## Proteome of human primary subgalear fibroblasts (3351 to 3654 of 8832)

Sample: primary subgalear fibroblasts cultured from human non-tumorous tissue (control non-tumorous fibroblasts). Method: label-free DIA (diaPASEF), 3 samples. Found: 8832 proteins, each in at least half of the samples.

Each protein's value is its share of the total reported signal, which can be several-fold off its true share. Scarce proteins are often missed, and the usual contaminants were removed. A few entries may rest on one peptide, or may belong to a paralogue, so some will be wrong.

AAGAB (Alpha- and gamma-adaptin-binding protein p34) [Q6PD74]: 38 ppm; AASDHPPT (L-aminoadipate-semialdehyde dehydrogenase-phosphopantetheinyl transferase) [Q9NRN7]: 38 ppm; REPS1 (RalBP1-associated Eps domain-containing protein 1) [Q96D71]: 38 ppm; LSR (Lipolysis-stimulated lipoprotein receptor) [Q86X29]: 38 ppm; ARFIP2 (Arfaptin-2) [P53365]: 38 ppm; STAMBP (STAM-binding protein) [O95630]: 38 ppm; UBE2Q1 (Ubiquitin-conjugating enzyme E2 Q1) [Q7Z7E8]: 38 ppm; EIF2AK4 (eIF-2-alpha kinase GCN2) [Q9P2K8]: 38 ppm; SLCO1B1 (Solute carrier organic anion transporter family member 1B1) [Q9Y6L6]: 38 ppm; FASTKD1 (FAST kinase domain-containing protein 1, mitochondrial) [Q53R41]: 38 ppm; TOR1A (Torsin-1A) [O14656]: 38 ppm; SBF1 (Myotubularin-related protein 5) [O95248]: 38 ppm; ITGA7 (Integrin alpha-7) [Q13683]: 38 ppm; PLXNA1 (Plexin-A1) [Q9UIW2]: 38 ppm; CLASP2 (CLIP-associating protein 2) [O75122]: 38 ppm; DGLUCY (D-glutamate cyclase, mitochondrial) [Q7Z3D6]: 38 ppm; KIF7 (Kinesin-like protein KIF7) [Q2M1P5]: 38 ppm; NDUFB1 (NADH dehydrogenase [ubiquinone] 1 beta subcomplex subunit 1) [O75438]: 38 ppm; TJAP1 (Tight junction-associated protein 1) [Q5JTD0]: 38 ppm; ASAP1 (Arf-GAP with SH3 domain, ANK repeat and PH domain-containing protein 1) [Q9ULH1]: 38 ppm; TMEM35A (Novel acetylcholine receptor chaperone) [Q53FP2]: 38 ppm; NEFM (Neurofilament medium polypeptide) [P07197]: 38 ppm; HIKESHI (Protein Hikeshi) [Q53FT3]: 38 ppm; COL16A1 (Collagen alpha-1(XVI) chain) [Q07092]: 38 ppm; CAND2 (Cullin-associated NEDD8-dissociated protein 2) [O75155]: 38 ppm.
CCAR1 (Cell division cycle and apoptosis regulator protein 1) [Q8IX12]: 38 ppm; FRMD8 (FERM domain-containing protein 8) [Q9BZ67]: 38 ppm; ELP1 (Elongator complex protein 1) [O95163]: 38 ppm; SERINC3 (Serine incorporator 3) [Q13530]: 38 ppm; SLC20A2 (Sodium-dependent phosphate transporter 2) [Q08357]: 38 ppm; OPLAH (5-oxoprolinase) [O14841]: 38 ppm; HMBS (Porphobilinogen deaminase) [P08397]: 38 ppm; YTHDC2 (3'-5' RNA helicase YTHDC2) [Q9H6S0]: 38 ppm; RANBP6 (Ran-binding protein 6) [O60518]: 38 ppm; ITGA4 (Integrin alpha-4) [P13612]: 38 ppm; AAMDC (Mth938 domain-containing protein) [Q9H7C9]: 37 ppm; FAM136A (Protein FAM136A) [Q96C01]: 37 ppm; PSPH (Phosphoserine phosphatase) [P78330]: 37 ppm; FAM114A2 (Protein FAM114A2) [Q9NRY5]: 37 ppm; ZFYVE26 (Zinc finger FYVE domain-containing protein 26) [Q68DK2]: 37 ppm; CYBC1 (Cytochrome b-245 chaperone 1) [Q9BQA9]: 37 ppm; ARHGAP18 (Rho GTPase-activating protein 18) [Q8N392]: 37 ppm; MRPL58 (Large ribosomal subunit protein mL62) [Q14197]: 37 ppm; CLNS1A (Methylosome subunit pICln) [P54105]: 37 ppm; CLUH (Clustered mitochondria protein homolog) [O75153]: 37 ppm; ERO1B (ERO1-like protein beta) [Q86YB8]: 37 ppm; NR3C1 (Glucocorticoid receptor) [P04150]: 37 ppm; TRAM2 (Translocating chain-associated membrane protein 2) [Q15035]: 37 ppm; SART1 (U4/U6.U5 tri-snRNP-associated protein 1) [O43290]: 37 ppm; APIP (Methylthioribulose-1-phosphate dehydratase) [Q96GX9]: 37 ppm.
RBM4 (RNA-binding protein 4) [Q9BWF3]: 37 ppm; VPS50 (Syndetin) [Q96JG6]: 37 ppm; NAPRT (Nicotinate phosphoribosyltransferase) [Q6XQN6]: 37 ppm; THOC3 (THO complex subunit 3) [Q96J01]: 37 ppm; MRPL23 (Large ribosomal subunit protein uL23m) [Q16540]: 37 ppm; TNFRSF10B (Tumor necrosis factor receptor superfamily member 10B) [O14763]: 37 ppm; MAD1L1 (Mitotic spindle assembly checkpoint protein MAD1) [Q9Y6D9]: 37 ppm; PPP2R5A (Serine/threonine-protein phosphatase 2A 56 kDa regulatory subunit alpha isoform) [Q15172]: 37 ppm; ARIH1 (E3 ubiquitin-protein ligase ARIH1) [Q9Y4X5]: 37 ppm; CRYL1 (Lambda-crystallin homolog) [Q9Y2S2]: 37 ppm; CHUK (Inhibitor of nuclear factor kappa-B kinase subunit alpha) [O15111]: 37 ppm; MRPL24 (Large ribosomal subunit protein uL24m) [Q96A35]: 37 ppm; DCAF8 (DDB1- and CUL4-associated factor 8) [Q5TAQ9]: 37 ppm; SESTD1 (SEC14 domain and spectrin repeat-containing protein 1) [Q86VW0]: 37 ppm; BAD (Bcl2-associated agonist of cell death) [Q92934]: 37 ppm; LPCAT4 (Lysophospholipid acyltransferase LPCAT4) [Q643R3]: 37 ppm; NCOA7 (Nuclear receptor coactivator 7) [Q8NI08]: 37 ppm; PPAT (Amidophosphoribosyltransferase) [Q06203]: 37 ppm; ERGIC3 (Endoplasmic reticulum-Golgi intermediate compartment protein 3) [Q9Y282]: 37 ppm; ATG4B (Cysteine protease ATG4B) [Q9Y4P1]: 37 ppm; AGO1 (Protein argonaute-1) [Q9UL18]: 37 ppm; CTBP2 (C-terminal-binding protein 2) [P56545]: 37 ppm; GPX7 (Glutathione peroxidase 7) [Q96SL4]: 37 ppm; MOB2 (MOB kinase activator 2) [Q70IA6]: 37 ppm; PPP1R2 (Protein phosphatase inhibitor 2) [P41236]: 37 ppm.
EHBP1L1 (EH domain-binding protein 1-like protein 1) [Q8N3D4]: 37 ppm; OSGEP (tRNA N6-adenosine threonylcarbamoyltransferase) [Q9NPF4]: 37 ppm; MRPL19 (Large ribosomal subunit protein bL19m) [P49406]: 37 ppm; COPS7A (COP9 signalosome complex subunit 7a) [Q9UBW8]: 37 ppm; ZC3H6 (Zinc finger CCCH domain-containing protein 6) [P61129]: 37 ppm; RBMS3 (RNA-binding motif, single-stranded-interacting protein 3) [Q6XE24]: 37 ppm; ASMTL (Probable bifunctional dTTP/UTP pyrophosphatase/methyltransferase protein) [O95671]: 37 ppm; SAMD9 (Sterile alpha motif domain-containing protein 9) [Q5K651]: 37 ppm; PNMA2 (Paraneoplastic antigen Ma2) [Q9UL42]: 37 ppm; DLG1 (Disks large homolog 1) [Q12959]: 37 ppm; MELTF (Melanotransferrin) [P08582]: 37 ppm; CDC73 (Parafibromin) [Q6P1J9]: 37 ppm; EFEMP2 (EGF-containing fibulin-like extracellular matrix protein 2) [O95967]: 37 ppm; EPN2 (Epsin-2) [O95208]: 37 ppm; LAPTM4B (Lysosomal-associated transmembrane protein 4B) [Q86VI4]: 36 ppm; SLC12A6 (Solute carrier family 12 member 6) [Q9UHW9]: 36 ppm; XRN1 (5'-3' exoribonuclease 1) [Q8IZH2]: 36 ppm; ACBD6 (Acyl-CoA-binding domain-containing protein 6) [Q9BR61]: 36 ppm; MARVELD1 (MARVEL domain-containing protein 1) [Q9BSK0]: 36 ppm; TMEM63A (Mechanosensitive cation channel TMEM63A) [O94886]: 36 ppm; CGGBP1 (CGG triplet repeat-binding protein 1) [Q9UFW8]: 36 ppm; CCNY (Cyclin-Y) [Q8ND76]: 36 ppm; SLMAP (Sarcolemmal membrane-associated protein) [Q14BN4]: 36 ppm; MRPL21 (Large ribosomal subunit protein bL21m) [Q7Z2W9]: 36 ppm; TRAPPC2L (Trafficking protein particle complex subunit 2-like protein) [Q9UL33]: 36 ppm.
TPRG1L (Tumor protein p63-regulated gene 1-like protein) [Q5T0D9]: 36 ppm; HDAC7 (Histone deacetylase 7) [Q8WUI4]: 36 ppm; PLA2G15 (Lysosomal phospholipase A and acyltransferase) [Q8NCC3]: 36 ppm; TUBGCP2 (Gamma-tubulin complex component 2) [Q9BSJ2]: 36 ppm; EYS (Protein eyes shut homolog) [Q5T1H1]: 36 ppm; USP8 (Ubiquitin carboxyl-terminal hydrolase 8) [P40818]: 36 ppm; CCZ1B/CCZ1 (Vacuolar fusion protein CCZ1 homolog B) [P86790]: 36 ppm; MAP7D3 (MAP7 domain-containing protein 3) [Q8IWC1]: 36 ppm; MAN1B1 (Endoplasmic reticulum mannosyl-oligosaccharide 1,2-alpha-mannosidase) [Q9UKM7]: 36 ppm; DHTKD1 (2-oxoadipate dehydrogenase complex component E1) [Q96HY7]: 36 ppm; WDR13 (WD repeat-containing protein 13) [Q9H1Z4]: 36 ppm; HEATR5A (HEAT repeat-containing protein 5A) [Q86XA9]: 36 ppm; RIOK3 (Serine/threonine-protein kinase RIO3) [O14730]: 36 ppm; PES1 (Pescadillo homolog) [O00541]: 36 ppm; HSDL1 (Inactive hydroxysteroid dehydrogenase-like protein 1) [Q3SXM5]: 36 ppm; LSAMP (Limbic system-associated membrane protein) [Q13449]: 36 ppm; FBXL18 (F-box/LRR-repeat protein 18) [Q96ME1]: 36 ppm; AP5Z1 (AP-5 complex subunit zeta-1) [O43299]: 36 ppm; ACADS (Short-chain specific acyl-CoA dehydrogenase, mitochondrial) [P16219]: 36 ppm; HECTD3 (E3 ubiquitin-protein ligase HECTD3) [Q5T447]: 36 ppm; PPIP5K2 (Inositol hexakisphosphate and diphosphoinositol-pentakisphosphate kinase 2) [O43314]: 36 ppm; PCCA (Propionyl-CoA carboxylase alpha chain, mitochondrial) [P05165]: 36 ppm; AMPH (Amphiphysin) [P49418]: 36 ppm; MTIF2 (Translation initiation factor IF-2, mitochondrial) [P46199]: 36 ppm; FNTA (Protein farnesyltransferase/geranylgeranyltransferase type-1 subunit alpha) [P49354]: 36 ppm.
CAMKK2 (Calcium/calmodulin-dependent protein kinase kinase 2) [Q96RR4]: 36 ppm; MIA2 (Melanoma inhibitory activity protein 2) [Q96PC5]: 36 ppm; LARP7 (La-related protein 7) [Q4G0J3]: 36 ppm; PPP6R1 (Serine/threonine-protein phosphatase 6 regulatory subunit 1) [Q9UPN7]: 36 ppm; IFT140 (Intraflagellar transport protein 140 homolog) [Q96RY7]: 36 ppm; NDUFB8 (NADH dehydrogenase [ubiquinone] 1 beta subcomplex subunit 8, mitochondrial) [O95169]: 36 ppm; CCDC88A (Girdin) [Q3V6T2]: 36 ppm; GALNT7 (N-acetylgalactosaminyltransferase 7) [Q86SF2]: 36 ppm; RABGEF1 (Rab5 GDP/GTP exchange factor) [Q9UJ41]: 36 ppm; PYCR2 (Pyrroline-5-carboxylate reductase 2) [Q96C36]: 36 ppm; MRPS31 (Small ribosomal subunit protein mS31) [Q92665]: 36 ppm; CANT1 (Soluble calcium-activated nucleotidase 1) [Q8WVQ1]: 36 ppm; GRIPAP1 (GRIP1-associated protein 1) [Q4V328]: 36 ppm; CLN3 (Battenin) [Q13286]: 36 ppm; GOSR1 (Golgi SNAP receptor complex member 1) [O95249]: 36 ppm; SEMA7A (Semaphorin-7A) [O75326]: 35 ppm; GADD45GIP1 (Large ribosomal subunit protein mL64) [Q8TAE8]: 35 ppm; GTPBP4 (GTP-binding protein 4) [Q9BZE4]: 35 ppm; RUFY3 (Protein RUFY3) [Q7L099]: 35 ppm; LMF1 (Lipase maturation factor 1) [Q96S06]: 35 ppm; MRPS35 (Small ribosomal subunit protein mS35) [P82673]: 35 ppm; NCBP1 (Nuclear cap-binding protein subunit 1) [Q09161]: 35 ppm; RAD21 (Double-strand-break repair protein rad21 homolog) [O60216]: 35 ppm; B3GAT3 (Galactosylgalactosylxylosylprotein 3-beta-glucuronosyltransferase 3) [O94766]: 35 ppm; PSMG2 (Proteasome assembly chaperone 2) [Q969U7]: 35 ppm.
UBE3A (Ubiquitin-protein ligase E3A) [Q05086]: 35 ppm; SPRYD7 (SPRY domain-containing protein 7) [Q5W111]: 35 ppm; PSEN1 (Presenilin-1) [P49768]: 35 ppm; SNX29 (Sorting nexin-29) [Q8TEQ0]: 35 ppm; FGL2 (Fibroleukin) [Q14314]: 35 ppm; ATAD1 (Outer mitochondrial transmembrane helix translocase) [Q8NBU5]: 35 ppm; TSR1 (Pre-rRNA-processing protein TSR1 homolog) [Q2NL82]: 35 ppm; NUP107 (Nuclear pore complex protein Nup107) [P57740]: 35 ppm; TRIM3 (Tripartite motif-containing protein 3) [O75382]: 35 ppm; GID8 (Glucose-induced degradation protein 8 homolog) [Q9NWU2]: 35 ppm; RUFY2 (RUN and FYVE domain-containing protein 2) [Q8WXA3]: 35 ppm; PUDP (Pseudouridine-5'-phosphatase) [Q08623]: 35 ppm; CRIP2 (Cysteine-rich protein 2) [P52943]: 35 ppm; MAIP1 (m-AAA protease-interacting protein 1, mitochondrial) [Q8WWC4]: 35 ppm; SLC31A1 (High affinity copper uptake protein 1) [O15431]: 35 ppm; ITSN2 (Intersectin-2) [Q9NZM3]: 35 ppm; PALS2 (Protein PALS2) [Q9NZW5]: 35 ppm; CRTC3 (CREB-regulated transcription coactivator 3) [Q6UUV7]: 35 ppm; SCYL3 (Protein-associating with the carboxyl-terminal domain of ezrin) [Q8IZE3]: 35 ppm; RAB3B (Ras-related protein Rab-3B) [P20337]: 35 ppm; CHST14 (Carbohydrate sulfotransferase 14) [Q8NCH0]: 35 ppm; LEMD3 (Inner nuclear membrane protein Man1) [Q9Y2U8]: 35 ppm; NAB2 (NGFI-A-binding protein 2) [Q15742]: 35 ppm; KIF14 (Kinesin-like protein KIF14) [Q15058]: 35 ppm; CTNNBL1 (Beta-catenin-like protein 1) [Q8WYA6]: 35 ppm.
MSRA (Mitochondrial peptide methionine sulfoxide reductase) [Q9UJ68]: 35 ppm; DNMBP (Dynamin-binding protein) [Q6XZF7]: 35 ppm; POGLUT1 (Protein O-glucosyltransferase 1) [Q8NBL1]: 35 ppm; GGT5 (Glutathione hydrolase 5 proenzyme) [P36269]: 35 ppm; RANBP9 (Ran-binding protein 9) [Q96S59]: 35 ppm; CUL7 (Cullin-7) [Q14999]: 35 ppm; IBA57 (Iron-sulfur cluster assembly factor IBA57, mitochondrial) [Q5T440]: 35 ppm; ACYP1 (Acylphosphatase-1) [P07311]: 35 ppm; CRLF1 (Cytokine receptor-like factor 1) [O75462]: 35 ppm; TTC39C (Tetratricopeptide repeat protein 39C) [Q8N584]: 35 ppm; PAPSS1 (Bifunctional 3'-phosphoadenosine 5'-phosphosulfate synthase 1) [O43252]: 35 ppm; TUBGCP3 (Gamma-tubulin complex component 3) [Q96CW5]: 35 ppm; AAMP (Angio-associated migratory cell protein) [Q13685]: 35 ppm; SIRT2 (NAD-dependent protein deacetylase sirtuin-2) [Q8IXJ6]: 35 ppm; ARHGEF12 (Rho guanine nucleotide exchange factor 12) [Q9NZN5]: 35 ppm; PDCD11 (Protein RRP5 homolog) [Q14690]: 35 ppm; TMEM87A (Transmembrane protein 87A) [Q8NBN3]: 35 ppm; MZT2B (Mitotic-spindle organizing protein 2B) [Q6NZ67]: 34 ppm; USP15 (Ubiquitin carboxyl-terminal hydrolase 15) [Q9Y4E8]: 34 ppm; CASP4 (Caspase-4) [P49662]: 34 ppm; PLEKHB2 (Pleckstrin homology domain-containing family B member 2) [Q96CS7]: 34 ppm; EPHA7 (Ephrin type-A receptor 7) [Q15375]: 34 ppm; MRPL46 (Large ribosomal subunit protein mL46) [Q9H2W6]: 34 ppm; MIX23 (Protein MIX23) [Q4VC31]: 34 ppm; LTN1 (E3 ubiquitin-protein ligase listerin) [O94822]: 34 ppm.
CHKB (Choline/ethanolamine kinase) [Q9Y259]: 34 ppm; BORCS5 (BLOC-1-related complex subunit 5) [Q969J3]: 34 ppm; CDC16 (Cell division cycle protein 16 homolog) [Q13042]: 34 ppm; FAM180A (Protein FAM180A) [Q6UWF9]: 34 ppm; TTC38 (Tetratricopeptide repeat protein 38) [Q5R3I4]: 34 ppm; ANK3 (Ankyrin-3) [Q12955]: 34 ppm; RNPS1 (RNA-binding protein with serine-rich domain 1) [Q15287]: 34 ppm; TRIM2 (Tripartite motif-containing protein 2) [Q9C040]: 34 ppm; ITPR2 (Inositol 1,4,5-trisphosphate-gated calcium channel ITPR2) [Q14571]: 34 ppm; BYSL (Bystin) [Q13895]: 34 ppm; DGKQ (Diacylglycerol kinase theta) [P52824]: 34 ppm; DIAPH3 (Protein diaphanous homolog 3) [Q9NSV4]: 34 ppm; PBLD (Phenazine biosynthesis-like domain-containing protein) [P30039]: 34 ppm; UBE2H (Ubiquitin-conjugating enzyme E2 H) [P62256]: 34 ppm; LPIN1 (Phosphatidate phosphatase LPIN1) [Q14693]: 34 ppm; SLC16A1 (Monocarboxylate transporter 1) [P53985]: 34 ppm; FYTTD1 (UAP56-interacting factor) [Q96QD9]: 34 ppm; QSOX2 (Sulfhydryl oxidase 2) [Q6ZRP7]: 34 ppm; HTRA3 (Serine protease HTRA3) [P83110]: 34 ppm; RPE (Ribulose-phosphate 3-epimerase) [Q96AT9]: 34 ppm; BIN3 (Bridging integrator 3) [Q9NQY0]: 34 ppm; WDR18 (WD repeat-containing protein 18) [Q9BV38]: 34 ppm; LDLR (Low-density lipoprotein receptor) [P01130]: 34 ppm; PPM1F (Protein phosphatase 1F) [P49593]: 34 ppm; IFITM2 (Interferon-induced transmembrane protein 2) [Q01629]: 34 ppm.
POLR2E (DNA-directed RNA polymerases I, II, and III subunit RPABC1) [P19388]: 34 ppm; PRPF31 (U4/U6 small nuclear ribonucleoprotein Prp31) [Q8WWY3]: 34 ppm; PIK3R2 (Phosphatidylinositol 3-kinase regulatory subunit beta) [O00459]: 34 ppm; AGBL3 (Cytosolic carboxypeptidase 3) [Q8NEM8]: 34 ppm; RND3 (Rho-related GTP-binding protein RhoE) [P61587]: 34 ppm; AKT2 (RAC-beta serine/threonine-protein kinase) [P31751]: 34 ppm; PRSS23 (Serine protease 23) [O95084]: 34 ppm; MT-CO1 (Cytochrome c oxidase subunit 1) [P00395]: 34 ppm; ARHGEF11 (Rho guanine nucleotide exchange factor 11) [O15085]: 34 ppm; THG1L (Probable tRNA(His) guanylyltransferase) [Q9NWX6]: 34 ppm; OTUD7B (OTU domain-containing protein 7B) [Q6GQQ9]: 34 ppm; PSMB10 (Proteasome subunit beta type-10) [P40306]: 34 ppm; ATXN3 (Ataxin-3) [P54252]: 34 ppm; MTMR6 (Phosphatidylinositol-3,5-bisphosphate 3-phosphatase MTMR6) [Q9Y217]: 34 ppm; TMEM237 (Transmembrane protein 237) [Q96Q45]: 34 ppm; IPO8 (Importin-8) [O15397]: 34 ppm; THBD (Thrombomodulin) [P07204]: 34 ppm; TST (Thiosulfate sulfurtransferase) [Q16762]: 34 ppm; NUDT2 (Bis(5'-nucleosyl)-tetraphosphatase [asymmetrical]) [P50583]: 34 ppm; AHR (Aryl hydrocarbon receptor) [P35869]: 34 ppm; LIN7A (Protein lin-7 homolog A) [O14910]: 34 ppm; RAD1 (Cell cycle checkpoint protein RAD1) [O60671]: 34 ppm; OTUD4 (OTU domain-containing protein 4) [Q01804]: 34 ppm; TMED3 (Transmembrane emp24 domain-containing protein 3) [Q9Y3Q3]: 34 ppm; NCKAP1L (Nck-associated protein 1-like) [P55160]: 34 ppm.
ZC3HC1 (Zinc finger C3HC-type protein 1) [Q86WB0]: 34 ppm; DPM3 (Dolichol-phosphate mannosyltransferase subunit 3) [Q9P2X0]: 34 ppm; SPG11 (Spatacsin) [Q96JI7]: 34 ppm; ANKMY2 (Ankyrin repeat and MYND domain-containing protein 2) [Q8IV38]: 34 ppm; HSPA12B (Heat shock 70 kDa protein 12B) [Q96MM6]: 34 ppm; SMARCAL1 (SWI/SNF-related matrix-associated actin-dependent regulator of chromatin subfamily A-like protein 1) [Q9NZC9]: 34 ppm; WDR5 (WD repeat-containing protein 5) [P61964]: 33 ppm; PAAF1 (Proteasomal ATPase-associated factor 1) [Q9BRP4]: 33 ppm; FAM168A (Protein FAM168A) [Q92567]: 33 ppm; NUP188 (Nucleoporin NUP188) [Q5SRE5]: 33 ppm; MTCL1 (Microtubule cross-linking factor 1) [Q9Y4B5]: 33 ppm; NUDT1 (Oxidized purine nucleoside triphosphate hydrolase) [P36639]: 33 ppm; YTHDF2 (YTH domain-containing family protein 2) [Q9Y5A9]: 33 ppm; CAPN7 (Calpain-7) [Q9Y6W3]: 33 ppm; HACL1 (2-hydroxyacyl-CoA lyase 1) [Q9UJ83]: 33 ppm; CRABP1 (Cellular retinoic acid-binding protein 1) [P29762]: 33 ppm; RBPMS (RNA-binding protein with multiple splicing) [Q93062]: 33 ppm; NUP153 (Nuclear pore complex protein Nup153) [P49790]: 33 ppm; SMG8 (Nonsense-mediated mRNA decay factor SMG8) [Q8ND04]: 33 ppm; LGMN (Legumain) [Q99538]: 33 ppm; ARAF (Serine/threonine-protein kinase A-Raf) [P10398]: 33 ppm; MTMR10 (Myotubularin-related protein 10) [Q9NXD2]: 33 ppm; WLS (Protein wntless homolog) [Q5T9L3]: 33 ppm; NUP37 (Nucleoporin Nup37) [Q8NFH4]: 33 ppm; HPS6 (BLOC-2 complex member HPS6) [Q86YV9]: 33 ppm.
RBM17 (Splicing factor 45) [Q96I25]: 33 ppm; KIF1C (Kinesin-like protein KIF1C) [O43896]: 33 ppm; PARP14 (Protein mono-ADP-ribosyltransferase PARP14) [Q460N5]: 33 ppm; PPP1R10 (Serine/threonine-protein phosphatase 1 regulatory subunit 10) [Q96QC0]: 33 ppm; KCTD21 (BTB/POZ domain-containing protein KCTD21) [Q4G0X4]: 33 ppm; SRPK1 (SRSF protein kinase 1) [Q96SB4]: 33 ppm; BOD1L1 (Biorientation of chromosomes in cell division protein 1-like 1) [Q8NFC6]: 33 ppm; CHMP7 (Charged multivesicular body protein 7) [Q8WUX9]: 33 ppm; TAB1 (TGF-beta-activated kinase 1 and MAP3K7-binding protein 1) [Q15750]: 33 ppm; AGAP1 (Arf-GAP with GTPase, ANK repeat and PH domain-containing protein 1) [Q9UPQ3]: 33 ppm; UEVLD (Ubiquitin-conjugating enzyme E2 variant 3) [Q8IX04]: 33 ppm; ANKIB1 (Ankyrin repeat and IBR domain-containing protein 1) [Q9P2G1]: 33 ppm; AFG2A (ATPase family gene 2 protein homolog A) [Q8NB90]: 33 ppm; SARM1 (NAD(+) hydrolase SARM1) [Q6SZW1]: 33 ppm; HYDIN (Hydrocephalus-inducing protein homolog) [Q4G0P3]: 33 ppm, found in 2 of 3; RABEP1 (Rab GTPase-binding effector protein 1) [Q15276]: 33 ppm; NHSL2 (NHS-like protein 2) [Q5HYW2]: 33 ppm; DPCD (Protein DPCD) [Q9BVM2]: 33 ppm; TRIM32 (E3 ubiquitin-protein ligase TRIM32) [Q13049]: 33 ppm; PMVK (Phosphomevalonate kinase) [Q15126]: 33 ppm; LGALS8 (Galectin-8) [O00214]: 33 ppm; EFR3A (Protein EFR3 homolog A) [Q14156]: 33 ppm; XPO4 (Exportin-4) [Q9C0E2]: 33 ppm; TOR1B (Torsin-1B) [O14657]: 33 ppm; HK2 (Hexokinase-2) [P52789]: 33 ppm.
BAIAP2 (BAR/IMD domain-containing adapter protein 2) [Q9UQB8]: 33 ppm; LAMTOR5 (Ragulator complex protein LAMTOR5) [O43504]: 33 ppm; YIF1B (Protein YIF1B) [Q5BJH7]: 33 ppm; EPHB1 (Ephrin type-B receptor 1) [P54762]: 33 ppm.